Title: ST6GALNAC4 (Alpha-N-acetyl-neuraminyl-2,3-beta-galactosyl-1,3-N-acetyl-galactosaminide alpha-2,6-sialyltransferase), Homo sapiens

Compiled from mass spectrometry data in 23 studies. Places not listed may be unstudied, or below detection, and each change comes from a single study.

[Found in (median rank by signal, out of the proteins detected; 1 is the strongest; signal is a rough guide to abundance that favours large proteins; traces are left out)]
- lens capsule	rank 300 of 700 (2 studies)
- vertebra bone marrow	rank 2500 of 5400 (1 study)
- pelvis bone marrow	rank 3100 of 5500 (1 study)
- anterior lens capsule	rank 3100 of 5500 (1 study)
- NCI-H660 cells	rank 4300 of 9500 (1 study)
- RKO cells	rank 4200 of 7300 (2 studies, 3400 to 5000)
- articular chondrocytes	rank 4400 of 7200 (1 study)
- MIA PaCa-2 cells	rank 5100 of 8600 (1 study)

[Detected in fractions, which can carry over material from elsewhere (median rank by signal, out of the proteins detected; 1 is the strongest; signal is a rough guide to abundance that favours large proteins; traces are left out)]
- A549 cells, early endosomes (Homo sapiens with Influenza A virus)	rank 2200 of 7400 (1 study)

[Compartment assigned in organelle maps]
- golgi apparatus	SGBS adipocytes

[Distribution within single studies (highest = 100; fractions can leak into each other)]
- SK-BR-3 cells 100, HCC70 cells 61, BT-549 cells 52, HCC1937 cells 31, down to HCC1954 cells 22
- Kasumi-10 cells 100, ALL-PO cells 92, MHH-CALL-3 cells 72, Kasumi-9 cells 71, down to MOLT-13 cells 12

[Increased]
- extracellular vesicles isolated from human amniotic fluid | term vs second trimester gestation | quantified only in Term (n=6)
- proliferative early-passage human IMR90 lung fibroblasts | Inflachromene (5 days) vs untreated | 1.5-fold (n=3)
- human IMR90 lung fibroblasts | replicative senescence vs proliferative cells | 1.6-fold (n=4)
- human JMSU1 bladder cancer cells | erdafitinib-resistant vs parental | 1.8-fold (n=3)
- human OCI-Ly8 diffuse large B cell lymphoma cells | DOT1L inhibitor plus EZH2 inhibitor vs DMSO | 1.9-fold (n=4)
- human pancreatic ductal adenocarcinoma cells | sotorasib (3 days) vs DMSO | 1.6-fold (n=3)
- human pancreatic ductal adenocarcinoma cells | sotorasib plus JWJ-01-306 vs sotorasib alone (5 days) | 1.6-fold (n=3)
- human SU-DHL-6 diffuse large B cell lymphoma cells | EZH2 inhibitor vs DMSO | 2-fold (n=4)

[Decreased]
- early-stage non-small cell lung cancer tumours | squamous cell carcinoma vs adenocarcinoma | 1.3-fold (n=32)
- early-stage non-small cell lung cancer tumours | large cell carcinoma vs adenocarcinoma | 1.3-fold (n=22)
- early-stage non-small cell lung cancer tumours | large cell neuroendocrine carcinoma vs adenocarcinoma | 1.4-fold (n=10)
- human RKO colon carcinoma cells | vemurafenib-resistant vs vemurafenib-sensitive parental cells | 2.3-fold (n=7)
- in vitro differentiated human SGBS adipocytes | 10 µM TBBPA vs DMSO (4 days) | 1.6-fold (n=4)
- in vitro differentiated human SGBS adipocytes | 10 µM TBBPS vs DMSO (4 days) | 1.5-fold (n=4)
- in vitro differentiated human SGBS adipocytes | 10 µM TBBPA vs DMSO (8 days) | 2.4-fold (n=4)
- human U251 glioblastoma cells under continuous temozolomide treatment | temozolomide for 21 days vs untreated | 1.7-fold (n=5)

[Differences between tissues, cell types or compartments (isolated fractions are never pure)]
- Homo sapiens A549 cells | late vs early endosomes, infected without amphotericin B | 1.9-fold lower (n=3)
- extracellular vesicles from human MDA-MB-231 breast cancer cells | MoVes vs small EVs | 2.7-fold higher (n=3)